== Mus musculus Apoa5 (Apolipoprotein A-V) [Q8C7G5] ==

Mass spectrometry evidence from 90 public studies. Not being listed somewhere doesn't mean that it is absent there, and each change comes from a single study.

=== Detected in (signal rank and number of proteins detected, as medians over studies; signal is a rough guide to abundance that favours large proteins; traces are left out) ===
blood plasma (Mus musculus with Candida albicans) [no. 210 of 450 (1 study)]
blood serum [no. 400 of 790 (2 studies, 310 to 490)]
blood plasma [no. 430 of 840 (4 studies, 310 to 650)]
synovial fluid [no. 780 of 2000 (1 study)]
liver [no. 2200 of 5100 (68 studies, middle half 1500 to 2700)]
hepatocytes [no. 2700 of 6600 (3 studies, 960 to 3900)]
spleen [no. 4400 of 8500 (2 studies, 3800 to 5000)]
glomerulus [no. 4200 of 7400 (2 studies, 3200 to 5200)]
kidney [no. 7100 of 11000 (1 study)]
brain [no. 7100 of 11000 (1 study)]

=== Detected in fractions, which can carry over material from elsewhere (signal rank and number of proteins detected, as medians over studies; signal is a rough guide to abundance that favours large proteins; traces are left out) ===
blood serum, chylomicrons [no. 52 of 320 (1 study)]
blood serum, VLDL [no. 93 of 960 (1 study)]
blood plasma, extracellular vesicles [no. 140 of 1700 (2 studies, 94 to 180)]
blood plasma, VLDL [no. 54 of 240 (1 study)]
blood serum, depleted of abundant proteins [no. 160 of 1700 (2 studies, 110 to 200)]
blood serum, LDL [no. 97 of 400 (1 study)]
liver, nuclear extract [no. 1200 of 6500 (1 study)]

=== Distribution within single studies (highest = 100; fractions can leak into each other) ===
liver 100, brain 21, kidney 20

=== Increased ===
Stab2 knockout vs Stab2 wild type, both on ApoE knockout background, in blood plasma of ApoE knockout mice: 1.7× (n=5)
5 days after Trypanosoma brucei brucei infection vs before infection, in haptoglobin-knockout mice, in blood plasma of haptoglobin-knockout mice: 6.1× (n=4)
12 days after Trypanosoma brucei brucei infection vs before infection, in control Black mice, in blood plasma of C57BL/6 (Black) mice: 5.5× (n=3)
malaria-associated ARDS at 7 days post-infection vs uninfected control, in serum of adult male DBA/2 mice: quantified only in ARDS 7 dpi (n=4)
DEN-induced tumor vs saline-treated liver, in mitochondria isolated from liver of adult C3H/HeJ mice: 2.2× (n=8)
DEN-induced tumor vs nontumor tissue of DEN-treated mice, in mitochondria isolated from liver of adult C3H/HeJ mice: 2.3× (n=9)
CDAHFD vs regular chow, in liver of mice: 1.8× (n=6)
high-fat diet alternating with ketogenic diet vs high-fat diet alone, in liver of adult male C57BL/6J mice: 1.7× (n=2)
Suox knockout vs wild type, in liver of mice: 4.9× (n=5)
p62 S351A knock-in vs p62 wild type, both with hepatocyte Atg7 knockout, in cytoplasmic fraction of livers from 3-month-old C57BL/6 mice: 1.8×
p62 T352A knock-in vs p62 wild type, both with hepatocyte Atg7 knockout, in cytoplasmic fraction of livers from 3-month-old C57BL/6 mice: 2×

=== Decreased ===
caloric restriction vs control diet, in blood plasma of UM-HET3 mice: 1.8× (n=26)
Apoa5 knockout vs wild type, in VLDL isolated by ultracentrifugation from pooled blood plasma of fasted C57BL/6 mice: quantified only in wild type (n=4)
adenine-induced chronic kidney disease vs control diet, both vehicle-treated, in blood serum of adult male C57BL/6JCrl mice: 2.4× (n=5)
IMT vs vehicle, both on a chow diet, in ultrapure mitochondria isolated from liver of adult male C57BL/6N mice on a chow diet: 2.6× (n=3)
high-fat diet vs normal chow diet, in liver of adult male C57BL/6J mice: 1.7× (n=2)
hepatocyte Tsc1 knockout with RagA GTP vs wild type, in livers of adult female mice after 24 h fasting: 1.6× (n=4)
advanced NASH (fibrotic) vs normal, in liver of mice: 1.5× (n=8)
liver-specific Lonp1 knockout vs wild type, in liver of mice: 1.9× (n=3)
hepatocyte-specific Atg7 knockout vs control, in cytoplasmic fraction of livers from 3-month-old C57BL/6 mice: 2.2×
hepatocyte Atg7 knockout with p62 S351A vs control, in cytoplasmic fraction of livers from 3-month-old C57BL/6 mice: 1.8×
24 h 2D culture of primary hepatocytes vs whole liver, in primary hepatocytes isolated from liver of adult male C57BL/6NTac mice and 2D-cultured vs liver of adult male C57BL/6NTac mice: 3× (n=8)

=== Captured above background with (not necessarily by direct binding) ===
BMAL1 pull-down vs IgG control, with benzonase, in benzonase-treated chromatin immunoprecipitates from formaldehyde-crosslinked liver of C57BL/6N mice: 3.8× (n=4)

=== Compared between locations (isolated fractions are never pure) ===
kidney vs liver, ZT4, in Mus musculus nuclear extract: 13× lower (n=3)
kidney vs liver, ZT7, in Mus musculus nuclear extract: 15× lower (n=3)
kidney vs liver, ZT10, in Mus musculus nuclear extract: 33× lower (n=3)
liver vs brain, in Mus musculus: 4.8× higher (n=2)
lung vs liver, ZT10, in Mus musculus nuclear extract: quantified only in Liver ZT10 (n=3)